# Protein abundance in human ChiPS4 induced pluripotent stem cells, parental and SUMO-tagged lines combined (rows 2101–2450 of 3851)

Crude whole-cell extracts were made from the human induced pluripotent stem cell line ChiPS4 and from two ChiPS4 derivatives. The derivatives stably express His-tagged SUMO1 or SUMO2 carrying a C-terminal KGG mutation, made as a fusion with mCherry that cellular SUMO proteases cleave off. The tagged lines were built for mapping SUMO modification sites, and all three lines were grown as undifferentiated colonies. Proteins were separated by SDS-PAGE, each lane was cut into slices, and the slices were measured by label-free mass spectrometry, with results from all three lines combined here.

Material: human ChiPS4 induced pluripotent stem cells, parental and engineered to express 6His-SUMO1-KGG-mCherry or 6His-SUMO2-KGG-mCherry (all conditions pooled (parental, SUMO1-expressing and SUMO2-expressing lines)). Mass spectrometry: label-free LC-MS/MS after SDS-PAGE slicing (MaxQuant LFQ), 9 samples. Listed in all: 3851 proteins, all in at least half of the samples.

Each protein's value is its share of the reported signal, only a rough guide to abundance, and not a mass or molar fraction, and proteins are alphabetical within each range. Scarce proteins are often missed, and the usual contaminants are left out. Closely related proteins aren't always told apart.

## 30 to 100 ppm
symbol	accession	name
ABCF3	Q9NUQ8	ATP-binding cassette sub-family F member 3
ACOT9	Q9Y305	Acyl-coenzyme A thioesterase 9, mitochondrial
AP3M1	Q9Y2T2	AP-3 complex subunit mu-1
APOO	Q9BUR5	MICOS complex subunit MIC26
ARID3A	Q99856	AT-rich interactive domain-containing protein 3A
ATL2	Q8NHH9	Atlastin-2
ATP6V1C1	P21283	V-type proton ATPase subunit C 1
ATP6V1H	Q9UI12	V-type proton ATPase subunit H
BIRC6	Q9NR09	Dual E2 ubiquitin-conjugating enzyme/E3 ubiquitin-protein ligase BIRC6
CCDC86	Q9H6F5	Coiled-coil domain-containing protein 86
CCS	O14618	Copper chaperone for superoxide dismutase
CDC20	Q12834	Cell division cycle protein 20 homolog
CDIPT	O14735	CDP-diacylglycerol--inositol 3-phosphatidyltransferase
CISD1	Q9NZ45	CDGSH iron-sulfur domain-containing protein 1
COMMD9	Q9P000	COMM domain-containing protein 9
CTR9	Q6PD62	RNA polymerase-associated protein CTR9 homolog
CZIB	Q9NWV4	CXXC motif containing zinc binding protein
DAG1	Q14118	Dystroglycan 1
DCUN1D1	Q96GG9	DCN1-like protein 1
DHFR	P00374	Dihydrofolate reductase
DIDO1	Q9BTC0	Death-inducer obliterator 1
DNAJC17	Q9NVM6	DnaJ homolog subfamily C member 17
DRG2	P55039	Developmentally-regulated GTP-binding protein 2
EHD1	Q9H4M9	EH domain-containing protein 1
EHD4	Q9H223	EH domain-containing protein 4
EIF2AK4	Q9P2K8	eIF-2-alpha kinase GCN2
ERBB2	P04626	Receptor tyrosine-protein kinase erbB-2
GAK	O14976	Cyclin-G-associated kinase
GDI1	P31150	Rab GDP dissociation inhibitor alpha
GEMIN6	Q8WXD5	Gem-associated protein 6
GFPT2	O94808	Glutamine--fructose-6-phosphate aminotransferase [isomerizing] 2
GSKIP	Q9P0R6	GSK3B-interacting protein
HK2	P52789	Hexokinase-2
HSD17B7	P56937	3-keto-steroid reductase/17-beta-hydroxysteroid dehydrogenase 7
HSPBP1	Q9NZL4	Hsp70-binding protein 1
HTATIP2	Q9BUP3	Protein HTATIP2
JPT1	Q9UK76	Jupiter microtubule associated homolog 1
KDM3B	Q7LBC6	Lysine-specific demethylase 3B
LIN28B	Q6ZN17	Protein lin-28 homolog B
LLGL1	Q15334	Lethal(2) giant larvae protein homolog 1
LSM12	Q3MHD2	Protein LSM12
LSM14A	Q8ND56	Protein LSM14 homolog A
LYPLAL1	Q5VWZ2	Lysophospholipase-like protein 1
MCAM	P43121	Cell surface glycoprotein MUC18
MICAL1	Q8TDZ2	[F-actin]-monooxygenase MICAL1
NDUFV1	P49821	NADH dehydrogenase [ubiquinone] flavoprotein 1, mitochondrial
NIT1	Q86X76	Deaminated glutathione amidase
NIT2	Q9NQR4	Omega-amidase NIT2
NOC3L	Q8WTT2	Nucleolar complex protein 3 homolog
NPLOC4	Q8TAT6	Nuclear protein localization protein 4 homolog
NRBP1	Q9UHY1	Nuclear receptor-binding protein
NSA2	O95478	Ribosome biogenesis protein NSA2 homolog
NSUN5	Q96P11	28S rRNA (cytosine-C(5))-methyltransferase
NUP37	Q8NFH4	Nucleoporin Nup37
PATL1	Q86TB9	Protein PAT1 homolog 1
PLTP	P55058	Phospholipid transfer protein
PSME3IP1	Q9GZU8	PSME3-interacting protein
PSME4	Q14997	Proteasome activator complex subunit 4
RAD21	O60216	Double-strand-break repair protein rad21 homolog
RBIS	Q8N0T1	Ribosomal biogenesis factor
RBM27	Q9P2N5	RNA-binding protein 27
RMDN1	Q96DB5	Regulator of microtubule dynamics protein 1
RSF1	Q96T23	Remodeling and spacing factor 1
SACM1L	Q9NTJ5	Phosphatidylinositol-3-phosphatase SAC1
SMARCA1	P28370	SWI/SNF-related matrix-associated actin-dependent regulator of chromatin subfamily A member 1
SPC24	Q8NBT2	Kinetochore protein Spc24
STRBP	Q96SI9	Spermatid perinuclear RNA-binding protein
SUMO2	P61956	Small ubiquitin-related modifier 2
TRIR	Q9BQ61	Telomerase RNA component interacting RNase
TUBG1/TUBG2	P23258	Tubulin gamma-1 chain
TXLNG	Q9NUQ3	Gamma-taxilin
UTP3	Q9NQZ2	Something about silencing protein 10
UTP6	Q9NYH9	U3 small nucleolar RNA-associated protein 6 homolog
YAP1	P46937	Transcriptional coactivator YAP1
YTHDC1	Q96MU7	YTH domain-containing protein 1
ZC3H11A	O75152	Zinc finger CCCH domain-containing protein 11A
ZCCHC8	Q6NZY4	Zinc finger CCHC domain-containing protein 8
ZMYND8	Q9ULU4	MYND-type zinc finger-containing chromatin reader ZMYND8
ZNF483	Q8TF39	Zinc finger protein 483

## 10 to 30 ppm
symbol	protein id	name
ABHD10	Q9NUJ1	Palmitoyl-protein thioesterase ABHD10, mitochondrial
ACBD3	Q9H3P7	Golgi resident protein GCP60
ADI1	Q9BV57	Acireductone dioxygenase
ADISSP	Q9GZN8	Adipose-secreted signaling protein
AK6	Q9Y3D8	Adenylate kinase isoenzyme 6
ANKRD17	O75179	Ankyrin repeat domain-containing protein 17
AP1G2	O75843	AP-1 complex subunit gamma-like 2
AP1S2	P56377	AP-1 complex subunit sigma-2
APOL2	Q9BQE5	Apolipoprotein L2
AQR	O60306	RNA helicase aquarius
ARAP1	Q96P48	Arf-GAP with Rho-GAP domain, ANK repeat and PH domain-containing protein 1
ARL8B	Q9NVJ2	ADP-ribosylation factor-like protein 8B
AURKB	Q96GD4	Aurora kinase B
BACC1	Q8IXM2	BPTF-associated chromatin complex component 1
BET1	O15155	BET1 homolog
BRK1	Q8WUW1	Protein BRICK1
CCDC134	Q9H6E4	Coiled-coil domain-containing protein 134
CD9	P21926	CD9 antigen
CDC123	O75794	Translation initiation factor eIF2 assembly protein
CDC34	P49427	Ubiquitin-conjugating enzyme E2 R1
CDH3	P22223	Cadherin-3
CDK4	P11802	Cyclin-dependent kinase 4
CECR2	Q9BXF3	Chromatin remodeling regulator CECR2
CENPH	Q9H3R5	Centromere protein H
CERT1	Q9Y5P4	Ceramide transfer protein
CHAF1B	Q13112	Chromatin assembly factor 1 subunit B
CHCHD2/CHCHD2P9	Q9Y6H1	Coiled-coil-helix-coiled-coil-helix domain-containing protein 2
CHD8	Q9HCK8	Chromodomain-helicase-DNA-binding protein 8
CHEK1	O14757	Serine/threonine-protein kinase Chk1
CHEK2	O96017	Serine/threonine-protein kinase Chk2
CHMP4A	Q9BY43	Charged multivesicular body protein 4a
CLPP	Q16740	ATP-dependent Clp protease proteolytic subunit, mitochondrial
CNOT7	Q9UIV1	CCR4-NOT transcription complex subunit 7
COL6A1	P12109	Collagen alpha-1(VI) chain
CPPED1	Q9BRF8	Serine/threonine-protein phosphatase CPPED1
CPT2	P23786	Carnitine O-palmitoyltransferase 2, mitochondrial
CPVL	Q9H3G5	Probable serine carboxypeptidase CPVL
CRTAP	O75718	Cartilage-associated protein
DBI	P07108	Acyl-CoA-binding protein
DBNL	Q9UJU6	Drebrin-like protein
DCAF13	Q9NV06	DDB1- and CUL4-associated factor 13
DCPS	Q96C86	m7GpppX diphosphatase
DDI2	Q5TDH0	Protein DDI1 homolog 2
DDRGK1	Q96HY6	DDRGK domain-containing protein 1
DDX3Y	O15523	ATP-dependent RNA helicase DDX3Y
DENR	O43583	Density-regulated protein
DHX16	O60231	Pre-mRNA-splicing factor ATP-dependent RNA helicase DHX16
DNAJA3	Q96EY1	DnaJ homolog subfamily A member 3, mitochondrial
DNAJC10	Q8IXB1	DnaJ homolog subfamily C member 10
DND1	Q8IYX4	Dead end protein homolog 1
DOHH	Q9BU89	Deoxyhypusine hydroxylase
DPCD	Q9BVM2	Protein DPCD
DPH6	Q7L8W6	Diphthine--ammonia ligase
DRAP1	Q14919	Dr1-associated corepressor
DUSP23	Q9BVJ7	Dual specificity protein phosphatase 23
DUSP3	P51452	Dual specificity protein phosphatase 3
DYNC1LI2	O43237	Cytoplasmic dynein 1 light intermediate chain 2
EIF1AD	Q8N9N8	Probable RNA-binding protein EIF1AD
EIF2B2	P49770	Translation initiation factor eIF2B subunit beta
EIF2B3	Q9NR50	Translation initiation factor eIF2B subunit gamma
EIF2B5	Q13144	Translation initiation factor eIF2B subunit epsilon
ELP1	O95163	Elongator complex protein 1
ELP2	Q6IA86	Elongator complex protein 2
EMC4	Q5J8M3	ER membrane protein complex subunit 4
EMC8	O43402	ER membrane protein complex subunit 8
EPCAM	P16422	Epithelial cell adhesion molecule
EPN1	Q9Y6I3	Epsin-1
EPS15	P42566	Epidermal growth factor receptor substrate 15
ERGIC1	Q969X5	Endoplasmic reticulum-Golgi intermediate compartment protein 1
EXOC4	Q96A65	Exocyst complex component 4
EXOSC1	Q9Y3B2	Exosome complex component CSL4
EXOSC7	Q15024	Exosome complex component RRP42
FAM136A	Q96C01	Protein FAM136A
FNBP1L	Q5T0N5	Formin-binding protein 1-like
GAL	P22466	Galanin peptides
GALK1	P51570	Galactokinase
GCA	P28676	Grancalcin
GCC2	Q8IWJ2	GRIP and coiled-coil domain-containing protein 2
GCDH	Q92947	Glutaryl-CoA dehydrogenase, mitochondrial
GINS3	Q9BRX5	DNA replication complex GINS protein PSF3
GM2A	P17900	Ganglioside GM2 activator
GMDS	O60547	GDP-mannose 4,6 dehydratase
GNA13	Q14344	Guanine nucleotide-binding protein subunit alpha-13
GNAI3	P08754	Guanine nucleotide-binding protein G(i) subunit alpha-3
GTF2E1	P29083	General transcription factor IIE subunit 1
GTF3C4	Q9UKN8	General transcription factor 3C polypeptide 4
HDGFL3	Q9Y3E1	Hepatoma-derived growth factor-related protein 3
HDHD2	Q9H0R4	Haloacid dehalogenase-like hydrolase domain-containing protein 2
HEBP2	Q9Y5Z4	Heme-binding protein 2
HLA-A	P04439	HLA class I histocompatibility antigen, A alpha chain
HNRNPH2	P55795	Heterogeneous nuclear ribonucleoprotein H2
HPDL	Q96IR7	4-hydroxyphenylpyruvate dioxygenase-like protein
HPF1	Q9NWY4	Histone PARylation factor 1
IARS2	Q9NSE4	Isoleucine--tRNA ligase, mitochondrial
IFT25	Q9Y547	Intraflagellar transport protein 25 homolog
IFT27	Q9BW83	Intraflagellar transport protein 27 homolog
IKBIP	Q70UQ0	Inhibitor of nuclear factor kappa-B kinase-interacting protein
IMPA2	O14732	Inositol monophosphatase 2
INCENP	Q9NQS7	Inner centromere protein
IRF2BPL	Q9H1B7	Probable E3 ubiquitin-protein ligase IRF2BPL
IRF3	Q14653	Interferon regulatory factor 3
KIF23	Q02241	Kinesin-like protein KIF23
KIF4A/KIF4B	O95239	Chromosome-associated kinesin KIF4A
KIF5C	O60282	Kinesin heavy chain isoform 5C
KNTC1	P50748	Kinetochore-associated protein 1
KPNA1	P52294	Importin subunit alpha-5
LAD1	O00515	Ladinin-1
LSR	Q86X29	Lipolysis-stimulated lipoprotein receptor
LSS	P48449	Lanosterol synthase
LUC7L	Q9NQ29	Putative RNA-binding protein Luc7-like 1
LYAR	Q9NX58	Cell growth-regulating nucleolar protein
MAP7	Q14244	Ensconsin
MAPK14	Q16539	Mitogen-activated protein kinase 14
MCCC2	Q9HCC0	Methylcrotonoyl-CoA carboxylase beta chain, mitochondrial
MEST	Q5EB52	Mesoderm-specific transcript homolog protein
METTL13	Q8N6R0	eEF1A lysine and N-terminal methyltransferase
METTL3	Q86U44	N(6)-adenosine-methyltransferase catalytic subunit METTL3
MFAP1	P55081	Microfibrillar-associated protein 1
MLH1	P40692	DNA mismatch repair protein Mlh1
MMGT1	Q8N4V1	ER membrane protein complex subunit 5
MPDU1	O75352	Mannose-P-dolichol utilization defect 1 protein
MRPL18	Q9H0U6	Large ribosomal subunit protein uL18m
MRPL2	Q5T653	Large ribosomal subunit protein uL2m
MRPS11	P82912	Small ribosomal subunit protein uS11m
MRPS14	O60783	Small ribosomal subunit protein uS14m
MRPS26	Q9BYN8	Small ribosomal subunit protein mS26
MRPS31	Q92665	Small ribosomal subunit protein mS31
MRPS33	Q9Y291	Small ribosomal subunit protein mS33
MRPS9	P82933	Small ribosomal subunit protein uS9m
MTA1	Q13330	Metastasis-associated protein MTA1
MTARC1	Q5VT66	Mitochondrial amidoxime-reducing component 1
MTDH	Q86UE4	Protein LYRIC
MTFP1	Q9UDX5	Mitochondrial fission process protein 1
MVD	P53602	Diphosphomevalonate decarboxylase
NDUFA11	Q86Y39	NADH dehydrogenase [ubiquinone] 1 alpha subcomplex subunit 11
NDUFA7	O95182	NADH dehydrogenase [ubiquinone] 1 alpha subcomplex subunit 7
NDUFV3	P56181	NADH dehydrogenase [ubiquinone] flavoprotein 3, mitochondrial
NEMF	O60524	Ribosome quality control complex subunit NEMF
NOP9	Q86U38	Nucleolar protein 9
NOPCHAP1	Q8N5I9	NOP protein chaperone 1
NQO2	P16083	Ribosyldihydronicotinamide dehydrogenase [quinone]
NT5DC2	Q9H857	5'-nucleotidase domain-containing protein 2
NUBP1	P53384	Cytosolic Fe-S cluster assembly factor NUBP1
NUDT16	Q96DE0	U8 snoRNA-decapping enzyme
NUDT2	P50583	Bis(5'-nucleosyl)-tetraphosphatase [asymmetrical]
NUP43	Q8NFH3	Nucleoporin Nup43
NUP85	Q9BW27	Nuclear pore complex protein Nup85
ORC3	Q9UBD5	Origin recognition complex subunit 3
OSBPL8	Q9BZF1	Oxysterol-binding protein-related protein 8
OSTC	Q9NRP0	Oligosaccharyltransferase complex subunit OSTC
PALS2	Q9NZW5	Protein PALS2
PARD6B	Q9BYG5	Partitioning defective 6 homolog beta
PDHX	O00330	Pyruvate dehydrogenase protein X component, mitochondrial
PDPR	Q8NCN5	Pyruvate dehydrogenase phosphatase regulatory subunit, mitochondrial
PEF1	Q9UBV8	Peflin
PGM2L1	Q6PCE3	Glucose 1,6-bisphosphate synthase
PHIP	Q8WWQ0	PH-interacting protein
PIH1D1	Q9NWS0	PIH1 domain-containing protein 1
PIK3R4	Q99570	Phosphoinositide 3-kinase regulatory subunit 4
PIN4	Q9Y237	Peptidyl-prolyl cis-trans isomerase NIMA-interacting 4
POLD2	P49005	DNA polymerase delta subunit 2
POLR1E	Q9GZS1	DNA-directed RNA polymerase I subunit RPA49
POLR1G	O15446	DNA-directed RNA polymerase I subunit RPA34
POLR2D	O15514	DNA-directed RNA polymerase II subunit RPB4
PPA2	Q9H2U2	Inorganic pyrophosphatase 2, mitochondrial
PPIE	Q9UNP9	Peptidyl-prolyl cis-trans isomerase E
PPP1R8	Q12972	Nuclear inhibitor of protein phosphatase 1
PPP2R1B	P30154	Serine/threonine-protein phosphatase 2A 65 kDa regulatory subunit A beta isoform
PPP2R5D	Q14738	Serine/threonine-protein phosphatase 2A 56 kDa regulatory subunit delta isoform
PRCP	P42785	Lysosomal Pro-X carboxypeptidase
PRIM1	P49642	DNA primase small subunit
PRKAG1	P54619	5'-AMP-activated protein kinase subunit gamma-1
PSAP	P07602	Prosaposin
PSMF1	Q92530	Proteasome inhibitor PI31 subunit
PTCD3	Q96EY7	Small ribosomal subunit protein mS39
PTK2	Q05397	Focal adhesion kinase 1
PWP1	Q13610	Periodic tryptophan protein 1 homolog
QRICH1	Q2TAL8	Transcriptional regulator QRICH1
QTRT1	Q9BXR0	Queuine tRNA-ribosyltransferase catalytic subunit 1
RAB17	Q9H0T7	Ras-related protein Rab-17
RAB5B	P61020	Ras-related protein Rab-5B
RAE1	P78406	mRNA export factor RAE1
RAP2C/RAP2A	Q9Y3L5	Ras-related protein Rap-2c
RBM10	P98175	RNA-binding protein 10
RBM34	P42696	RNA-binding protein 34
RBM6	P78332	RNA-binding protein 6
RCL1	Q9Y2P8	RNA 3'-terminal phosphate cyclase-like protein
RDH13	Q8NBN7	Retinol dehydrogenase 13
RFC1	P35251	Replication factor C subunit 1
RFC3	P40938	Replication factor C subunit 3
RIMOC1	A6NDU8	RAB7A-interacting MON1-CCZ1 complex subunit 1
RMI2	Q96E14	RecQ-mediated genome instability protein 2
RNASEH2C	Q8TDP1	Ribonuclease H2 subunit C
RNF20	Q5VTR2	E3 ubiquitin-protein ligase BRE1A
RNF213	Q63HN8	E3 ubiquitin-protein ligase RNF213
RNH1	P13489	Ribonuclease inhibitor
RPAP1	Q9BWH6	RNA polymerase II-associated protein 1
RPAP3	Q9H6T3	RNA polymerase II-associated protein 3
RPS19BP1	Q86WX3	Active regulator of SIRT1
RRM2B	Q7LG56	Ribonucleoside-diphosphate reductase subunit M2 B
RRP1	P56182	Ribosomal RNA processing protein 1 homolog A
RTF1	Q92541	RNA polymerase-associated protein RTF1 homolog
RTL8C/RTL8B	A6ZKI3	Retrotransposon Gag-like protein 8C
RWDD1	Q9H446	RWD domain-containing protein 1
RYBP	Q8N488	RING1 and YY1-binding protein
SAMM50	Q9Y512	Sorting and assembly machinery component 50 homolog
SBNO1	A3KN83	Protein strawberry notch homolog 1
SCAF4	O95104	SR-related and CTD-associated factor 4
SCPEP1	Q9HB40	Retinoid-inducible serine carboxypeptidase
SDAD1	Q9NVU7	Protein SDA1 homolog
SH3PXD2B	A1X283	SH3 and PX domain-containing protein 2B
SLC39A14	Q15043	Metal cation symporter ZIP14
SMARCAD1	Q9H4L7	SWI/SNF-related matrix-associated actin-dependent regulator of chromatin subfamily A containing DEAD/H box 1
SMCHD1	A6NHR9	Structural maintenance of chromosomes flexible hinge domain-containing protein 1
SNAP29	O95721	Synaptosomal-associated protein 29
SNX27	Q96L92	Sorting nexin-27
SOX2/SOX21/SOX1	P48431	Transcription factor SOX-2
SPARC	P09486	SPARC
SRPRA	P08240	Signal recognition particle receptor subunit alpha
SSR3	Q9UNL2	Translocon-associated protein subunit gamma
STRN4	Q9NRL3	Striatin-4
STX6	O43752	Syntaxin-6
STX8	Q9UNK0	Syntaxin-8
STXBP2	Q15833	Syntaxin-binding protein 2
SURF6	O75683	Surfeit locus protein 6
SYAP1	Q96A49	Synapse-associated protein 1
SYNGR1	O43759	Synaptogyrin-1
SYNGR2	O43760	Synaptogyrin-2
TBC1D15	Q8TC07	TBC1 domain family member 15
TBPL1	P62380	TATA box-binding protein-like 1
TES	Q9UGI8	Testin
TFCP2	Q12800	Alpha-globin transcription factor CP2
TIA1	P31483	Cytotoxic granule associated RNA binding protein TIA1
TMEM109	Q9BVC6	Voltage-gated monoatomic cation channel TMEM109
TMEM11	P17152	Transmembrane protein 11, mitochondrial
TOR1AIP1	Q5JTV8	Torsin-1A-interacting protein 1
TP53RK	Q96S44	EKC/KEOPS complex subunit TP53RK
TRAPPC5	Q8IUR0	Trafficking protein particle complex subunit 5
TRAPPC6B	Q86SZ2	Trafficking protein particle complex subunit 6B
TRIM25	Q14258	E3 ubiquitin/ISG15 ligase TRIM25
TRIM33	Q9UPN9	E3 ubiquitin-protein ligase TRIM33
TRMT1	Q9NXH9	tRNA (guanine(26)-N(2))-dimethyltransferase
TRMT10C	Q7L0Y3	tRNA methyltransferase 10 homolog C
TRNT1	Q96Q11	CCA tRNA nucleotidyltransferase 1, mitochondrial
TST	Q16762	Thiosulfate sulfurtransferase
TSTD1	Q8NFU3	Thiosulfate:glutathione sulfurtransferase
TTK	P33981	Dual specificity protein kinase TTK
TXNL4A	P83876	Thioredoxin-like protein 4A
U2AF1L4	Q8WU68	Splicing factor U2AF 26 kDa subunit
UBE2D1/UBE2D4	P51668	Ubiquitin-conjugating enzyme E2 D1
UBE2R2	Q712K3	Ubiquitin-conjugating enzyme E2 R2
UBE2T	Q9NPD8	Ubiquitin-conjugating enzyme E2 T
UFL1	O94874	E3 UFM1-protein ligase 1
UTP4	Q969X6	U3 small nucleolar RNA-associated protein 4 homolog
UTRN	P46939	Utrophin
VCAN	P13611	Versican core protein
VMA21	Q3ZAQ7	Vacuolar ATPase assembly integral membrane protein VMA21
VPS26A	O75436	Vacuolar protein sorting-associated protein 26A
VTI1B	Q9UEU0	Vesicle transport through interaction with t-SNAREs homolog 1B
WASHC2A	Q641Q2	WASH complex subunit 2A
WBP2	Q969T9	WW domain-binding protein 2
WDR33	Q9C0J8	pre-mRNA 3' end processing protein WDR33
WDR75	Q8IWA0	WD repeat-containing protein 75
YARS2	Q9Y2Z4	Tyrosine--tRNA ligase, mitochondrial
YME1L1	Q96TA2	ATP-dependent zinc metalloprotease YME1L1
ZC3H14	Q6PJT7	Zinc finger CCCH domain-containing protein 14
ZC3H4	Q9UPT8	Zinc finger CCCH domain-containing protein 4
ZMYM2	Q9UBW7	Zinc finger MYM-type protein 2
ZNF281	Q9Y2X9	Zinc finger protein 281
ZPR1	O75312	Zinc finger protein ZPR1
ZW10	O43264	Centromere/kinetochore protein zw10 homolog